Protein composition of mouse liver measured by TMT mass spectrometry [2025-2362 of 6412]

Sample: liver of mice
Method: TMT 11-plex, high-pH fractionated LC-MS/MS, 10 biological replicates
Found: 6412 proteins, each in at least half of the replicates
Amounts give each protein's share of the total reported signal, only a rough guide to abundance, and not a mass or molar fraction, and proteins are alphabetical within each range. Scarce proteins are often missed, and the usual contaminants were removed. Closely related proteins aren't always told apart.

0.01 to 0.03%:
gene	protein id	description
Aarsd1	Q3THG9	Alanyl-tRNA editing protein Aarsd1
Abcb10	Q9JI39	ATP-binding cassette sub-family B member 10, mitochondrial
Abcg8	Q9DBM0	ATP-binding cassette sub-family G member 8
Abi1	Q8CBW3	Abl interactor 1
Acmsd	Q8R519	2-amino-3-carboxymuconate-6-semialdehyde decarboxylase
Add1	Q8K232	Adducin 1 (Alpha)
Adssl1	Q3UBP0	Adenylosuccinate synthetase isozyme 1
Afg1l	Q3V384	AFG1-like ATPase
Ago2	Q8CJG0	Protein argonaute-2
Aifm2	Q8BUE4	Ferroptosis suppressor protein 1
Akap13	A0A140LJJ5	A-kinase anchor protein 13
Akr1c20	Q8VC77	Akr1c20 protein
Alg2	Q9DBE8	Alpha-1,3/1,6-mannosyltransferase ALG2
Alg5	Q9CTE8	Uncharacterized protein
Ank3	S4R2S8	Ankyrin-3
Ap3m1	Q9JKC8	AP-3 complex subunit mu-1
Apoa5	Q8C7G5	Apolipoprotein A-V
Apoc1	P34928	Apolipoprotein C-I
Aprt	P08030	Adenine phosphoribosyltransferase
Arf4	P61750	ADP-ribosylation factor 4
Arf5	P84084	ADP-ribosylation factor 5
Arf6	P62331	ADP-ribosylation factor 6
Arhgap1	A2AH25	Rho GTPase-activating protein 1
Atp5mj	P56379	ATP synthase F(0) complex subunit j, mitochondrial
Aup1	Q3U3K9	Ancient ubiquitous protein 1
Bag5	Q8CI32	BAG family molecular chaperone regulator 5
Bclaf1	Q8K019	Bcl-2-associated transcription factor 1
Bdh2	G3UWD3	3-hydroxybutyrate dehydrogenase type 2
Bin1	Q6P1B9	Bin1 protein
Bub3	Q9WVA3	Mitotic checkpoint protein BUB3
C4bpa	P08607	C4b-binding protein
C6	E9Q6D8	Complement component C6
Cbx3	I6L9I7	Cbx3 protein
Ccdc51	Q3URS9	Mitochondrial potassium channel
Cenpv	Q9CXS4	Centromere protein V
Chordc1	Q9D1P4	Cysteine and histidine-rich domain-containing protein 1
Chuk	E9Q605	Inhibitor of nuclear factor kappa-B kinase subunit alpha
Ciao3	Q7TMW6	Cytosolic iron-sulfur assembly component 3
Cisd2	Q9CQB5	CDGSH iron-sulfur domain-containing protein 2
Ckap4	Q8BMK4	Cytoskeleton-associated protein 4
Clu	Q549A5	Clusterin
Cnbp	Q3U5V2	Uncharacterized protein
Cog4	Q8R1U1	Conserved oligomeric Golgi complex subunit 4
Col18a1	E9QPX1	Collagen alpha-1(XVIII) chain
Commd3	Q63829	COMM domain-containing protein 3
Cops6	Q3UIT2	COP9 (Constitutive photomorphogenic) homolog, subunit 6 (Arabidopsis thaliana), isoform CRA_b
Coq5	Q9CXI0	2-methoxy-6-polyprenyl-1,4-benzoquinol methylase, mitochondrial
Coro1a	Q3U1N0	Coronin
Cox6c	Q9CPQ1	Cytochrome c oxidase subunit 6C
Cpne1	Q8C166	Copine-1
Creg1	O88668	Protein CREG1
Crk	Q5ND51	V-crk sarcoma virus CT10 oncogene homolog (Avian), isoform CRA_a
Crkl	P47941	Crk-like protein
Csk	P41241	Tyrosine-protein kinase CSK
Csrp3	Q545C7	Cysteine and glycine-rich protein 3
Ctbp1	O88712	C-terminal-binding protein 1
Ctsf	Q9ES93	Cathepsin F
Cyp17a1	P27786	Steroid 17-alpha-hydroxylase/17,20 lyase
Cyp4b1	Q3TNA0	Cytochrome P450 4B1
Cyp4f14	Q9EP75	Leukotriene-B4 omega-hydroxylase 3
Cyp7a1	Q64505	Cytochrome P450 7A1
Dapk1	Q80YE7	Death-associated protein kinase 1
Dbnl	Q62418	Drebrin-like protein
Dcps	Q9DAR7	m7GpppX diphosphatase
Ddx42	Q810A7	ATP-dependent RNA helicase DDX42
Dennd4c	A6H8H2	DENN domain-containing protein 4C
Dhx36	Q8VHK9	ATP-dependent DNA/RNA helicase DHX36
Dis3	Q9CSH3	Exosome complex exonuclease RRP44
Dkc1	Q3TI79	Uncharacterized protein
Dnajb1	Q3TIT6	Uncharacterized protein
Dnajc19	Q9CQV7	Mitochondrial import inner membrane translocase subunit TIM14
Dnajc8	A2ALF2	DnaJ (Hsp40) homolog, subfamily C, member 8
Dop1b	Q3UHQ6	Protein DOP1B
Dpp4	P28843	Dipeptidyl peptidase 4
Dtymk	P97930	Thymidylate kinase
Ears2	Q9CXJ1	Nondiscriminating glutamyl-tRNA synthetase EARS2, mitochondrial
Edc4	G5E896	Enhancer of mRNA decapping 4, isoform CRA_b
Eif2b2	Q99LD9	Translation initiation factor eIF2B subunit beta
Elob	P62869	Elongin-B
Elp2	Q91WG4	Elongator complex protein 2
Eml2	Q7TNG5	Echinoderm microtubule-associated protein-like 2
Endog	Q3UN47	Endonuclease G
Ero1lb	A0A1Y7VJM4	ERO1-like beta (S. cerevisiae)
Esyt2	Q3TZZ7	Extended synaptotagmin-2
Evi5	E9PWR7	Ecotropic viral integration site 5 protein
Exoc2	Q9D4H1	Exocyst complex component 2
Fads1	X2EXD0	Fatty acid desaturase 1
Fam114a1	Q9D281	Protein Noxp20
Fcsk	Q7TMC8	L-fucose kinase
Fermt3	Q8K1B8	Fermitin family homolog 3
Fmo4	Q8VHG0	Dimethylaniline monooxygenase [N-oxide-forming] 4
Foxred1	Q3TQB2	FAD-dependent oxidoreductase domain-containing protein 1
Ftl1	Q9CPX4	Ferritin
Fus	P56959	RNA-binding protein FUS
Gak	A0A0R4J0F6	Cyclin-G-associated kinase
Gigyf2	Q6Y7W8	GRB10-interacting GYF protein 2
Git2	E9PVA6	ARF GTPase-activating protein GIT2
Glb1	Q3TAW7	Beta-galactosidase
Gna13	P27601	Guanine nucleotide-binding protein subunit alpha-13
Golga5	Q9QYE6	Golgin subfamily A member 5
Gps1	G3UXW9	COP9 signalosome complex subunit 1
Grb14	A2ASX2	Growth factor receptor bound protein 14
Gtf2f2	Q8R0A0	General transcription factor IIF subunit 2
Guf1	Q8C3X4	Translation factor Guf1, mitochondrial
Gusb	P12265	Beta-glucuronidase
H1-5	P43276	Histone H1.5
Habp4	E9QKB2	Intracellular hyaluronan-binding protein 4
Hars2	Q99KK9	Histidine--tRNA ligase, mitochondrial
Hdgfl2	Q3UMU9	Hepatoma-derived growth factor-related protein 2
Hdhd3	Q9CYW4	Haloacid dehalogenase-like hydrolase domain-containing protein 3
Hdhd5	Q91WM2	Haloacid dehalogenase-like hydrolase domain-containing 5
Hexb	P20060	Beta-hexosaminidase subunit beta
Hint1	P70349	Adenosine 5'-monophosphoramidase HINT1
Hip1r	Q6ZQ77	MKIAA0655 protein
Hist1h2af	Q8CGP5	Histone H2A type 1-F
Hnrnpa0	Q9CX86	Heterogeneous nuclear ribonucleoprotein A0
Hnrnph2	P70333	Heterogeneous nuclear ribonucleoprotein H2
Hook2	Q7TMK6	Protein Hook homolog 2
Hsd3b7	Q9EQC1	3 beta-hydroxysteroid dehydrogenase type 7
Ido2	Q8R0V5	Indoleamine 2,3-dioxygenase 2
Igf2bp3	Q9CPN8	Insulin-like growth factor 2 mRNA-binding protein 3
Inpp1	P49442	Inositol polyphosphate 1-phosphatase
Itgav	P43406	Integrin alpha-V
Kank1	E9Q238	KN motif and ankyrin repeat domains 1
Khdrbs1	Q60749	KH domain-containing, RNA-binding, signal transduction-associated protein 1
Kpna1	Q60960	Importin subunit alpha-5
Krt7	Q9DCV7	Keratin, type II cytoskeletal 7
Lamc1	F8VQJ3	Laminin subunit gamma-1
Larp4	G3X9Q6	La-related protein 4
Ldlr	P35951	Low-density lipoprotein receptor
Lgals8	Q542M5	Galectin
Lifr	P42703	Leukemia inhibitory factor receptor
Lims2	Q91XD2	LIM and senescent cell antigen-like-containing domain protein 2
Lrrc40	A0A0R4J0W6	Leucine rich repeat containing 40, isoform CRA_a
Lss	Q8BLN5	Lanosterol synthase
Ltn1	Q6A009	E3 ubiquitin-protein ligase listerin
Lypla1	P97823	Acyl-protein thioesterase 1
Man2c1	A0A1S6GWG9	Alpha-mannosidase
Map2k1	Q3TMJ8	Mitogen activated protein kinase kinase 1
Map2k2	Q63932	Dual specificity mitogen-activated protein kinase kinase 2
Map2k3	Q3TX82	Uncharacterized protein
Mapk14	P47811	Mitogen-activated protein kinase 14
Mapk3	Q63844	Mitogen-activated protein kinase 3
Mapk9	Q5NCK8	Mitogen-activated protein kinase
Mavs	Q8VCF0	Mitochondrial antiviral-signaling protein
Mfn1	Q811U4	Mitofusin-1
Mib1	Q80SY4	E3 ubiquitin-protein ligase MIB1
Mix23	Q8R3Q6	Protein MIX23
Mpc1	P63030	Mitochondrial pyruvate carrier 1
Mrpl10	Q3TBW2	Large ribosomal subunit protein uL10m
Mrpl12	Q9DB15	Large ribosomal subunit protein bL12m
Mrpl39	Q9JKF7	Large ribosomal subunit protein mL39
Mrpl41	Q9CQN7	Large ribosomal subunit protein mL41
Mrpl44	Q9CY73	Large ribosomal subunit protein mL44
Mrps5	Q99N87	Small ribosomal subunit protein uS5m
Mtm1	Q9Z2C5	Myotubularin
Mup17	B5X0G2	Major urinary protein 17
Mycbp	Q9EQS3	c-Myc-binding protein
Naa25	B2RQV1	RIKEN cDNA C330023M02, isoform CRA_a
Naa50	Q6PGB6	N-alpha-acetyltransferase 50
Nae1	Q3UK27	NEDD8-activating enzyme E1 regulatory subunit
Nap1l4	Q8C1W9	Uncharacterized protein
Napg	Q9CWZ7	Gamma-soluble NSF attachment protein
Nars2	Q8BGV0	Asparaginyl-tRNA synthetase
Nceh1	Q8BLF1	Neutral cholesterol ester hydrolase 1
Ndufaf4	Q9D1H6	NADH dehydrogenase [ubiquinone] 1 alpha subcomplex assembly factor 4
Ndufb4	Q4VAE8	Ndufb4 protein
Ndufb9	Q9CQJ8	NADH dehydrogenase [ubiquinone] 1 beta subcomplex subunit 9
Ndufs5	A0A1S6GWI4	MCG5769, isoform CRA_a
Nek9	Q69Z43	MKIAA1995 protein
Ngly1	Q9JI78	Peptide-N(4)-(N-acetyl-beta-glucosaminyl)asparagine amidase
Nhlrc2	B2RR26	NHL repeat containing 2
Nipsnap2	Q7TMG8	Glioblastoma amplified sequence
Nisch	Q80TM9	Nischarin
Nop2	E9QN31	Probable 28S rRNA (cytosine-C(5))-methyltransferase
Npc2	Q3TXQ4	Uncharacterized protein
Npl	Q9DCJ9	N-acetylneuraminate lyase
Nudt21	Q9CQF3	Cleavage and polyadenylation specificity factor subunit 5
Nup133	Q8R0G9	Nuclear pore complex protein Nup133
Nup54	Q8BTS4	Nuclear pore complex protein Nup54
Osbpl8	B9EJ86	Oxysterol-binding protein-related protein 8
Osgep	A0A0R4J1Y3	Probable tRNA N6-adenosine threonylcarbamoyltransferase
Ostf1	Q62422	Osteoclast-stimulating factor 1
Otub1	Q7TQI3	Ubiquitin thioesterase OTUB1
Pak1ip1	Q9DCE5	p21-activated protein kinase-interacting protein 1
Palmd	A0A0R4J0J0	Palmdelphin
Parp12	Q3U0S1	Uncharacterized protein
Pcbp2	B2M1R7	Poly(RC) binding protein 2
Pcmt1	E0CYV0	Protein-L-isoaspartate O-methyltransferase
Pcmtd1	Q3TGS5	Protein-L-isoaspartate (D-aspartate) O-methyltransferase domain containing 1
Pcna-ps2	A0A140T8V5	Proliferating cell nuclear antigen
Pcnp	Q6P8I4	PEST proteolytic signal-containing nuclear protein
Pdcd10	Q8VE70	Programmed cell death protein 10
Pdcd5	Q564F6	Programmed cell death protein 5
Pdk2	Q9JK42	[Pyruvate dehydrogenase (acetyl-transferring)] kinase isozyme 2, mitochondrial
Pex14	Q9R0A0	Peroxisomal membrane protein PEX14
Pfdn5	Q6ZWY7	Uncharacterized protein
Pgp	Q8CHP8	Glycerol-3-phosphate phosphatase
Plbd2	Q3TCN2	Putative phospholipase B-like 2
Pon2	Q62086	Serum paraoxonase/arylesterase 2
Ppat	Q3UGA8	Amidophosphoribosyltransferase
Ppil1	B9EJX8	Peptidyl-prolyl cis-trans isomerase
Ppm1g	Q61074	Protein phosphatase 1G
Ppm1k	Q8BXN7	Protein phosphatase Mn(2+)-dependent 1K
Ppox	P51175	Protoporphyrinogen oxidase
Ppp1r21	Q3TDD9	Protein phosphatase 1 regulatory subunit 21
Ppp2r2a	Q571J7	Serine/threonine-protein phosphatase 2A 55 kDa regulatory subunit B
Ppp3ca	P63328	Protein phosphatase 3 catalytic subunit alpha
Ppp6c	Q9CQR6	Serine/threonine-protein phosphatase 6 catalytic subunit
Ppt1	Q8VBX5	Palmitoyl-protein thioesterase
Psme3	Q4FK54	Proteaseome (Prosome, macropain) 28 subunit, 3
Purb	O35295	Transcriptional regulator protein Pur-beta
Pycr3	Q9DCC4	Pyrroline-5-carboxylate reductase 3
Q8VE95	Q8VE95	UPF0598 protein C8orf82 homolog
Rab32	Q3TW01	Uncharacterized protein
Rab8a	Q0PD50	RAB8A, member RAS oncogene family, isoform CRA_a
Rab9	A2AFP5	RAB9, member RAS oncogene family
Rbbp6	P97868	E3 ubiquitin-protein ligase RBBP6
Rbm17	Q8JZX4	Splicing factor 45
Rcc2	Q8BK67	Protein RCC2
Rdh14	Q9ERI6	Retinol dehydrogenase 14
Rdh16f1	E9Q9P8	RDH16 family member 1
Rexo2	Q3T9B4	Uncharacterized protein
Rhot1	Q8BG51	Mitochondrial Rho GTPase 1
Rhot2	Q8JZN7	Mitochondrial Rho GTPase 2
Ripk1	Q60855	Receptor-interacting serine/threonine-protein kinase 1
Rpl15	Q3U7D2	Ribosomal protein L15
Rpl36a-ps1	A0A2I3BPG9	
Rps20	P60867	Small ribosomal subunit protein uS10
Rps27l	Q6ZWY3	Small ribosomal subunit protein eS27-like
Rufy1	Q8BIJ7	RUN and FYVE domain-containing protein 1
Sarnp	Q9D1J3	SAP domain-containing ribonucleoprotein
Sbf1	Q6ZPE2	Myotubularin-related protein 5
Scrib	Q80U72	Protein scribble homolog
Sept10	A0A1W2P6J7	Septin-10
Serhl	Q3U3G8	Serine hydrolase-like protein
Serpina1a	A0A0A0MQA3	Alpha-1-antitrypsin 1-1
Serpinb1a	Q9D154	Leukocyte elastase inhibitor A
Sgk2	Q9QZS5	Serine/threonine-protein kinase Sgk2
Sirt3	Q8R104	NAD-dependent protein deacetylase sirtuin-3
Slc12a7	B9EIV8	Solute carrier family 12, member 7
Slc22a28	B2RT89	Predicted gene, EG434674
Slc25a45	Q8CFJ7	Solute carrier family 25 member 45
Slc27a4	Q91VE0	Long-chain fatty acid transport protein 4
Smap2	Q7TN29	Stromal membrane-associated protein 2
Snrpa1	P57784	U2 small nuclear ribonucleoprotein A'
Snrpn	P63163	Small nuclear ribonucleoprotein-associated protein N
Snx3	Q78ZM0	Sorting nexin 3, isoform CRA_b
Sri	Q6P069	Sorcin
Srp14	P16254	Signal recognition particle 14 kDa protein
Srrm1	Q52KI8	Serine/arginine repetitive matrix protein 1
Srsf7	Q8BL97	Serine/arginine-rich splicing factor 7
Ssr1	Q3TV94	Uncharacterized protein
Stam	Q3UMC8	Uncharacterized protein
Stim1	A0A1B0GRA5	Stromal interaction molecule 1
Sub1	P11031	Activated RNA polymerase II transcriptional coactivator p15
Sult1b1	Q9QWG7	Sulfotransferase 1B1
Sult1c2	Q9D939	Sulfotransferase 1C2
Supt6h	Q62383	Transcription elongation factor SPT6
Swap70	Q6A028	Switch-associated protein 70
Tbcb	Q9D1E6	Tubulin-folding cofactor B
Tcea1	E9PYD5	Transcription elongation factor A protein 1
Tcerg1	Q8CGF7	Transcription elongation regulator 1
Tex2	Q6ZPJ0	Testis-expressed protein 2
Thoc2	B1AZI6	THO complex subunit 2
Timm50	Q9D880	Mitochondrial import inner membrane translocase subunit TIM50
Tmem205	Q91XE8	Transmembrane protein 205
Tns2	Q8CGB6	Tensin-2
Tor1aip2	Q8BYU6	Torsin-1A-interacting protein 2
Tpm2	A2AIM4	Tropomyosin beta chain
Trim14	Q14AR3	Tripartite motif-containing 14
Trip12	G5E870	E3 ubiquitin-protein ligase TRIP12
Ttr	P07309	Transthyretin
Txndc12	Q9CQU0	Thioredoxin domain-containing protein 12
Txnl1	Q8CDN6	Thioredoxin-like protein 1
U2surp	Q6NV83	U2 snRNP-associated SURP motif-containing protein
Uba3	Q8C878	NEDD8-activating enzyme E1 catalytic subunit
Ube2k	Q6ZWQ6	Huntingtin interacting protein 2, isoform CRA_e
Ube2m	P61082	NEDD8-conjugating enzyme Ubc12
Ube4b	Q9ES00	Ubiquitin conjugation factor E4 B
Ubqln1	Q66K07	Ubqln1 protein
Ubxn1	Q922Y1	UBX domain-containing protein 1
Ubxn4	A0A0R4J078	UBX domain containing 2, isoform CRA_a
Ufc1	Q9CR09	Ubiquitin-fold modifier-conjugating enzyme 1
Unc45a	Q99KD5	Protein unc-45 homolog A
Usp19	J3KMM1	Ubiquitin carboxyl-terminal hydrolase 19
Vat1	Q3TXD3	Uncharacterized protein
Vav2	Q60992	Guanine nucleotide exchange factor VAV2
Vps25	A2A4J8	Vacuolar protein-sorting-associated protein 25
Vps33a	Q80XK7	Vacuolar protein sorting 33A (Yeast)
Wasf2	Q8BH43	Actin-binding protein WASF2
Washc2	Q6PGL7	WASH complex subunit 2
Wdr82	B2RXQ8	MCG19514, isoform CRA_a
Yars2	Q8BYL4	Tyrosine--tRNA ligase, mitochondrial
Zfp638	E9QML5	Zinc finger protein 638
Zfr	O88532	Zinc finger RNA-binding protein
Znf598	Q80YR4	E3 ubiquitin-protein ligase ZNF598

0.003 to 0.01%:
gene	protein id	name
Armc1	Q9D7A8	Armadillo repeat-containing protein 1
Armt1	A6H630	Damage-control phosphatase ARMT1
Bgn	P28653	Biglycan
Casp6	Q3TPJ9	Caspase 6
Chm	Q9QXG2	Rab proteins geranylgeranyltransferase component A 1
Coq3	Q8BMS4	Ubiquinone biosynthesis O-methyltransferase, mitochondrial
Cpsf6	H3BJW3	Cleavage and polyadenylation-specificity factor subunit 6
Dtd2	Q8BHA3	D-aminoacyl-tRNA deacylase 2
Erlec1	Q9CWA6	Uncharacterized protein
Exoc8	Q6PGF7	Exocyst complex component 8
gag	G4V4Z2	Gag protein
Golim4	D3YVW2	Golgi integral membrane protein 4
Gopc	K3W4Q9	Golgi-associated PDZ and coiled-coil motif-containing protein
Htatsf1	Q8BGC0	17S U2 SnRNP complex component HTATSF1
Lpcat3	Q91V01	Lysophospholipid acyltransferase 5
Mcat	Q8R3F5	Malonyl-CoA-acyl carrier protein transacylase, mitochondrial
Mmab	Q9D273	Corrinoid adenosyltransferase MMAB
Mocs3	A2BDX3	Adenylyltransferase and sulfurtransferase MOCS3
Mrpl46	Q9EQI8	Large ribosomal subunit protein mL46
Mrrf	Q9D6S7	Ribosome-recycling factor, mitochondrial
Mtpap	Q9D0D3	Poly(A) RNA polymerase, mitochondrial
Myef2	Q8C854	Myelin expression factor 2
Myg1	Q9JK81	MYG1 exonuclease
Ngef	E9QK62	Ephexin-1
Oxsr1	Q6P9R2	Serine/threonine-protein kinase OSR1
Ppme1	Q8BVQ5	Protein phosphatase methylesterase 1
Rbm10	Q99KG3	RNA-binding protein 10
Rbm27	Q5SFM8	RNA-binding protein 27
Safb	S4R1M2	Scaffold attachment factor B1
Srsf5	Q9D8S5	MCG7614, isoform CRA_c
Stk38	Q91VJ4	Serine/threonine-protein kinase 38
Tapbp	Q3TCU5	Tapasin
Tbca	Q5I0U7	Tubulin-specific chaperone A
Tcirg1	Q9JHF5	V-type proton ATPase subunit a
Tfrc	Q542D9	Transferrin receptor, isoform CRA_a
Tmed9	Q99KF1	Transmembrane emp24 domain-containing protein 9
Ubfd1	Q78JW9	Ubiquitin domain-containing protein UBFD1
Uchl5	Q9WUP7	Ubiquitin carboxyl-terminal hydrolase isozyme L5
Ugt3a1	Q3UP75	UDP-glucuronosyltransferase 3A1
Vps16	G3X8X7	Vacuolar protein sorting 16 (Yeast)
Vtn	P29788	Vitronectin